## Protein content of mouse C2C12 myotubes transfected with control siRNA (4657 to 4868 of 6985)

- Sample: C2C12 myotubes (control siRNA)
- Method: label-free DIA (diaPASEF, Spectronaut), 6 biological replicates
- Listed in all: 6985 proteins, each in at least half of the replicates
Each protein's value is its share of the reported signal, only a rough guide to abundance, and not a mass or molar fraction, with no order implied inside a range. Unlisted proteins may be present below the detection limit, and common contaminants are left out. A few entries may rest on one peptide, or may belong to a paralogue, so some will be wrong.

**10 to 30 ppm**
UPF0688 protein C1orf174 homolog (A430005L14Rik); AP2-associated protein kinase 1 (Aak1); ATP-binding cassette sub-family F member 3 (Abcf3); Alkaline ceramidase 3 (Acer3); Peroxisomal acyl-coenzyme A oxidase 2 (Acox2); Prostatic acid phosphatase (Acp3); A disintegrin and metalloproteinase with thrombospondin motifs 1 (Adamts1); Arf-GAP with GTPase, ANK repeat and PH domain-containing protein 1 (Agap1); Axin interactor, dorsalization-associated protein (Aida); Dol-P-Man:Man(7)GlcNAc(2)-PP-Dol alpha-1,6-mannosyltransferase (Alg12); Alpha-ketoglutarate-dependent dioxygenase alkB homolog 3 (Alkbh3); RNA demethylase ALKBH5 (Alkbh5); N-acetylglucosamine-6-phosphate deacetylase (Amdhd2); Ankyrin repeat domain-containing protein 17 (Ankrd17); AP-1 complex subunit sigma-1A (Ap1s1); Rho guanine nucleotide exchange factor 10-like protein (Arhgef10l); Rho guanine nucleotide exchange factor 12 (Arhgef12); ARL14 effector protein (Arl14ep); ADP-ribosylation factor-like protein 6-interacting protein 6 (Arl6ip6); Armadillo repeat-containing X-linked protein 2 (Armcx2); Autophagy-related protein 101 (Atg101); Autophagy-related protein 16-1 (Atg16l1).
Beta-1,4-N-acetylgalactosaminyltransferase 3 (B4galnt3); Beta-secretase 1 (Bace1); Bifunctional apoptosis regulator (Bfar); Baculoviral IAP repeat-containing protein 2 (Birc2); Biogenesis of lysosome-related organelles complex 1 subunit 6 (Bloc1s6); BMS1 homolog, ribosome assembly protein (Yeast) (Bms1); Lys-63-specific deubiquitinase BRCC36 (Brcc3); C1GALT1-specific chaperone 1 (C1galt1c1); Calmodulin-regulated spectrin-associated protein 1 (Camsap1); Probable cysteine--tRNA ligase, mitochondrial (Cars2); Caskin-2 (Caskin2); Cyclin-K (Ccnk); Anaphase-promoting complex subunit CDC26 (Cdc26); Ubiquitin-conjugating enzyme E2 R1 (Cdc34); Cyclin-dependent kinase inhibitor 1 (Cdkn1a); Cilia- and flagella-associated protein 418 (Cfap418); Cholesin (Chlsn); Charged multivesicular body protein 2b (Chmp2b); Protein capicua homolog (Cic); H(+)/Cl(-) exchange transporter 7 (Clcn7); CAP-Gly domain-containing linker protein 2 (Clip2); Ceroid-lipofuscinosis, neuronal 6 (Cln6).
Cx9C motif-containing protein 4 (Cmc4); CCR4-NOT transcription complex subunit 2 (Cnot2); CCR4-NOT transcription complex subunit 3 (Cnot3); Coilin (Coil); Coatomer subunit zeta-2 (Copz2); Macrophage colony-stimulating factor 1 (Csf1); RNA polymerase II subunit A C-terminal domain phosphatase (Ctdp1); Transmembrane reductase CYB561D2 (Cyb561d2); Dynactin subunit 6 (Dctn6); DCN1-like protein 2 (Dcun1d2); Epithelial discoidin domain-containing receptor 1 (Ddr1); Protein DENND6A (Dennd6a); ATP-dependent RNA helicase DHX8 (Dhx8); DnaJ homolog subfamily B member 8 (Dnajb8); DnaJ homolog subfamily C member 30, mitochondrial (Dnajc30); DNL-type zinc finger protein (Dnlz); Protein EFR3 homolog A (Efr3a); Alpha-endosulfine (Ensa); Ectonucleoside triphosphate diphosphohydrolase 4 (Entpd4); Ephrin type-B receptor 2 (Ephb2); General transcription and DNA repair factor IIH helicase/translocase subunit XPB (Ercc3); ESF1 homolog (Esf1).
Pseudokinase FAM20A (Fam20a); Extracellular serine/threonine protein kinase FAM20C (Fam20c); Protein FAM91A1 (Fam91a1); FERM, ARHGEF and pleckstrin domain-containing protein 2 (Farp2); F-box only protein 38 (Fbxo38); Peptidyl-prolyl cis-trans isomerase FKBP14 (Fkbp14); N-acetylgalactosamine kinase (Galk2); GTP cyclohydrolase 1 feedback regulatory protein (Gchfr); Ganglioside-induced differentiation-associated protein 2 (Gdap2); Predicted gene 12666 (Gm12666); Predicted gene, 56451 (Gm56451); Mannose-1-phosphate guanylyltransferase catalytic subunit beta (Gmppb); Nucleolar GTP-binding protein 2 (Gnl2); General transcription factor IIH subunit 2 (Gtf2h2); GTP-binding protein 10 (Gtpbp10); DNA helicase B (Helb); Heat shock 70 kDa protein 1-like (Hspa1l); U3 small nucleolar ribonucleoprotein protein IMP4 (Imp4); SOSS complex subunit C (Inip); Insulin receptor (Insr); Integrator complex subunit 10 (Ints10); Integrin beta-1-binding protein 2 (Itgb1bp2).
Influenza virus NS1A-binding protein homolog (Ivns1abp); Tyrosine-protein kinase (Jak1); JmjC domain-containing protein 8 (Jmjd8); Lysine-specific demethylase 5A (Kdm5a); KH homology domain-containing protein 4 (Khdc4); KH domain-containing, RNA-binding, signal transduction-associated protein 3 (Khdrbs3); KIF-binding protein (Kifbp); La ribonucleoprotein domain family, member 1B (Larp1b); RNA polymerase-associated protein LEO1 (Leo1); Lysyl oxidase homolog 1 (Loxl1); Lysophosphatidic acid receptor 1 (Lpar1); Leucine-rich repeat and calponin homology domain-containing protein 2 (Lrch2); Protein MAK16 homolog (Mak16); Alpha-mannosidase 2C1 (Man2c1); Induced myeloid leukemia cell differentiation protein Mcl-1 homolog (Mcl1); Chromatin modification-related protein MEAF6 (Meaf6); Mediator of RNA polymerase II transcription subunit 12 (Med12); Methionine aminopeptidase 1D, mitochondrial (Metap1d); RNA N(6)-adenosine-methyltransferase METTL16 (Mettl16); [F-actin]-monooxygenase MICAL2 (Mical2); Proliferation marker protein Ki-67 (Mki67); CDK-activating kinase assembly factor MAT1 (Mnat1).
Myosin light chain kinase 2, skeletal/cardiac muscle (Mylk2); Unconventional myosin-Id (Myo1d); Myotilin (Myot); Non-SMC condensin I complex, subunit G (Ncapg); Condensin-2 complex subunit G2 (Ncapg2); Nectin-2 (Nectin2); Serine/threonine-protein kinase Nek9 (Nek9); Negative elongation factor E (Nelfe); Nuclear factor NF-kappa-B p100 subunit (Nfkb2); Neuroguidin (Ngdn); m7GpppN-mRNA hydrolase NUDT17 (Nudt17); NTF2-related export protein 1 (Nxt1); Esterase OVCA2 (Ovca2); Protein PAT1 homolog 1 (Patl1); PAX3- and PAX7-binding protein 1 (Paxbp1); 28 kDa heat- and acid-stable phosphoprotein (Pdap1); Pyruvate dehydrogenase E1 component subunit alpha, testis-specific form, mitochondrial (Pdha2); GPI-N-acetylgalactosamine transferase PGAP4 (Pgap4); Phosphatase and actin regulator 4 (Phactr4); Cytosolic phospholipase A2 (Pla2g4a); DNA-directed RNA polymerase I subunit RPA43 (Polr1f); Protein O-mannosyl-transferase 1 (Pomt1).
5'-AMP-activated protein kinase subunit gamma-3 (Prkag3); Proline-rich protein 14 (Prr14); Proteasome assembly chaperone 3 (Psmg3); Pentatricopeptide repeat-containing protein 2, mitochondrial (Ptcd2); Periodic tryptophan protein 1 homolog (Pwp1); Ras GTPase-activating protein 4 (Rasa4); RAS protein activator-like 2 (Rasal2); RCC1-like G exchanging factor-like protein (Rcc1l); CAAX prenyl protease 2 (Rce1); Receptor expression-enhancing protein 6 (Reep6); Replication factor C subunit 3 (Rfc3); MHC class II regulatory factor RFX1 (Rfx1); Ribosomal oxygenase 2 (Riox2); Regulator of microtubule dynamics protein 2 (Rmdn2); RNA polymerase II-associated protein 3 (Rpap3); Histone deacetylase complex subunit SAP30 (Sap30); Protein strawberry notch homolog 1 (Sbno1); Sterol regulatory element-binding protein cleavage-activating protein (Scap); Splicing regulator SDE2 (Sde2); Protein transport protein Sec24A (Sec24a); Semaphorin-3D (Sema3d); O-phosphoseryl-tRNA(Sec) selenium transferase (Sepsecs).
Splicing factor, suppressor of white-apricot homolog (Sfswap); Homeobox protein SIX4 (Six4); Superkiller complex protein 2 (Skic2); Solute carrier family 25 member 35 (Slc25a35); Mitochondrial glutathione transporter SLC25A40 (Slc25a40); Solute carrier family 38 member 10 (Slc38a10); High affinity cationic amino acid transporter 1 (Slc7a1); Large neutral amino acids transporter small subunit 1 (Slc7a5); Serine/threonine-protein kinase SMG1 (Smg1); Spectrin beta chain (Sptbn2); StAR-related lipid transfer protein 7, mitochondrial (Stard7); Serine/threonine-protein kinase STK11 (Stk11); Serine/threonine-protein kinase 3 (Stk3); Syntaxin-2 (Stx2); SURP and G-patch domain-containing protein 2 (Sugp2); TGF-beta-activated kinase 1 and MAP3K7-binding protein 2 (Tab2); Transcription initiation factor TFIID subunit 9 (Taf9); TBC1 domain family member 10A (Tbc1d10a); TBC1 domain family member 10B (Tbc1d10b); Tubulin-specific chaperone C (Tbcc); Transcription factor E2-alpha (Tcf3); Thrombomodulin (Thbd).
Probable tRNA(His) guanylyltransferase (Thg1l); THO complex subunit 7 homolog (Thoc7); Tight junction protein 2 (Tjp2); Transmembrane 6 superfamily member 1 (Tm6sf1); Transmembrane protein 87B (Tmem87b); Transmembrane protein with metallophosphoesterase domain (Tmppe); Tubulin polyglutamylase complex subunit 1 (Tpgs1); Trafficking protein particle complex subunit 9 (Trappc9); tRNA (adenine(58)-N(1))-methyltransferase non-catalytic subunit TRM6 (Trmt6); Thiosulfate sulfurtransferase/rhodanese-like domain-containing protein 3 (Tstd3); Tetratricopeptide repeat protein 1 (Ttc1); Dolichyl-diphosphooligosaccharide--protein glycosyltransferase subunit TUSC3 (Tusc3); Twinkle mtDNA helicase (Twnk); Twisted gastrulation protein homolog 1 (Twsg1); Uveal autoantigen with coiled-coil domains and ankyrin repeats (Uaca); Ubiquitin-conjugating enzyme E2 C (Ube2c); Ubiquitin domain-containing protein UBFD1 (Ubfd1); Upstream-binding protein 1 (Ubp1); UBX domain-containing protein 7 (Ubxn7); Ubiquinol-cytochrome-c reductase complex assembly factor 3 (Uqcc3); Upstream stimulatory factor 2 (Usf2); Ubiquitin carboxyl-terminal hydrolase 22 (Usp22).
Spermatogenesis-defective protein 39 homolog (Vipas39); Protein virilizer homolog (Virma); WASH complex subunit 3 (Washc3); WD repeat-containing protein 7 (Wdr7); WD repeat-containing protein 74 (Wdr74); WD repeat domain-containing protein 83 (Wdr83); Xyloside xylosyltransferase 1 (Xxylt1); YEATS domain-containing protein 4 (Yeats4); YTH domain-containing protein 1 (Ythdc1); Zinc finger and BTB domain-containing protein 18 (Zbtb18); Protein archease (Zbtb8os); Zinc finger CCHC domain-containing protein 17 (Zcchc17); Zinc finger MIZ domain-containing protein 1 (Zmiz1/Zmiz2); Zinc finger protein 687 (Znf687).